## TG 18:0_18:1_26:1

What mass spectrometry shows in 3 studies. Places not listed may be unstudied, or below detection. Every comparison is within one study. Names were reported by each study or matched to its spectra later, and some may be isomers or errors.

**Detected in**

  MIA PaCa-2 cells (Homo sapiens)  1 study
  brown adipose tissue (Mus musculus)  1 study
  blood plasma (Rattus norvegicus)  1 study

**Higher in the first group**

  after meal vs before meal, control low-fat diet [blood plasma of rats fed a low-fat control diet]: 2.5-fold (n=10)
  after meal vs before meal, high-fat diet [blood plasma of rats fed a high-fat diet]: 1.9-fold (n=10)